**arrd-25 – Arrestin C-terminal-like domain-containing protein, Caenorhabditis elegans [Q17624]**

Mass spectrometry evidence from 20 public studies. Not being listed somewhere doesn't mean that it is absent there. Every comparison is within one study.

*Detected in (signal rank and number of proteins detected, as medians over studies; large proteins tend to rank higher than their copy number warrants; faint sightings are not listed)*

• young adult — rank 1100 of 4900 (3 studies, 450 to 1400)
• whole organism — rank 1000 of 3800 (7 studies, 350 to 1400)
• whole animal — rank 1200 of 5000 (3 studies, 1000 to 2600)
• whole body — rank 1700 of 5100 (4 studies, 1300 to 2100)
• dauer larva — rank 1400 of 3100 (1 study)
• larva — rank 1500 of 3300 (1 study)
• adult worm — rank 1400 of 2100 (1 study)

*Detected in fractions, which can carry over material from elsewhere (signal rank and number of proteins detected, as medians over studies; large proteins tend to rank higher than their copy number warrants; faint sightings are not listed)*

• whole animal, polysomes — rank 720 of 2900 (1 study)
• whole-animal lysate, insoluble fraction — rank 700 of 2700 (1 study)
• whole animal, insoluble fraction — rank 880 of 3900 (1 study)

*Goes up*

• mobility class C vs mobility class B, in single whole aged Caenorhabditis elegans worms: 1.6× (n=10)
• day 6 vs day 0, wild type, in insoluble protein aggregates from Caenorhabditis elegans: 1.7× (n=3)
• day 15 vs day 1 of adulthood, wild type, in whole adult C. elegans worms: 1.7× (n=4)
• adult day 12 vs adult day 2, both control RNAi, in whole adult Caenorhabditis elegans worms fed E. coli HT115: 2.1× (n=5)
• 200 µg/mL silica nanoparticles vs water mock control, in whole 4-day-old adult Caenorhabditis elegans EG1285 unc-47p::GFP GABAergic reporter worms: 1.8× (n=6)
• metformin (100 mM) vs untreated, in wild-type worms, in whole wild-type Caenorhabditis elegans worms grown on E. coli: 1.5× (n=3)

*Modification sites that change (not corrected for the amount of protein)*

• K62 ubiquitination (diGly remnant on lysine) (Q17624): rpn-6 RNAi vs empty-vector RNAi, in whole day-5 adult Caenorhabditis elegans worms: 9.5× higher (n=3)